**Effect of acetate on the culture supernatant of Eggerthella lenta DSM 2243 in defined medium**

Eggerthella lenta does not metabolize sugars, and the study found that it relies on acetate as a carbon source while breaking down arginine for energy. The type strain DSM 2243 was grown anaerobically for 50 hours in defined EDM1 medium with either 10 mM or no added acetate, and the spent supernatants were compared.

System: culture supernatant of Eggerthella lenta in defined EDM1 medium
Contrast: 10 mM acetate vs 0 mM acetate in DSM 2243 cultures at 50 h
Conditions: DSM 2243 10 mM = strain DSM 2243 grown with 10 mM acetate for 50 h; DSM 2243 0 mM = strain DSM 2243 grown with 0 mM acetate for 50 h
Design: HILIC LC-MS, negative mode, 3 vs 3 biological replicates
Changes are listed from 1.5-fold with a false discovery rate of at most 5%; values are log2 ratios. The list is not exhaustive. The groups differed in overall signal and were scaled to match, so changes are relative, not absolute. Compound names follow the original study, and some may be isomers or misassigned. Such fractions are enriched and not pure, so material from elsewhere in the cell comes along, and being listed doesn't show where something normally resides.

Of 58 compounds tested, 16 were higher and 3 lower in “DSM 2243 10 mM” than in “DSM 2243 0 mM”.

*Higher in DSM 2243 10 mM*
N-Acetylornithine  +5.7, 3/3 agree
Indoleacetic acid  +5.4, 3/3 agree
N-Acetyltryptophan  +4.6, 3/3 agree
Orotic acid  +4.6, 3/3 agree
Ornithine  +4.0, 3/3 agree
Glutamine  +3.7, 3/3 agree
N-Acetylphenylalanine  +3.6, 3/3 agree
4,6-Dihydroxypyrimidine  +3.2, 3/3 agree
2-Hydroxyglutaric acid  +3.0, 3/3 agree
Leucinic acid  +2.8, 3/3 agree
Thymidine  +2.5, 3/3 agree
N-Acetylleucine  +2.3, 3/3 agree
Threonic acid  +2.1, 3/3 agree
Phenyllactic acid  +1.1, 3/3 agree
Lysine  +1.1, 3/3 agree
Uridine  +0.9, 3/3 agree

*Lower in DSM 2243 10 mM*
Pro-Arg  -5.9, 3/3 agree
Pantothenic acid  -1.1, 3/3 agree
Arginine  -1.0, 3/3 agree

Supernatants from acetate-free cultures resemble sterile medium, so much of this contrast probably reflects more growth when acetate is available rather than a change in metabolism per cell. Ornithine and N-acetylornithine rise while arginine and Pro-Arg fall, in line with arginine catabolism. Orotic acid, an intermediate of pyrimidine synthesis, also accumulates with acetate.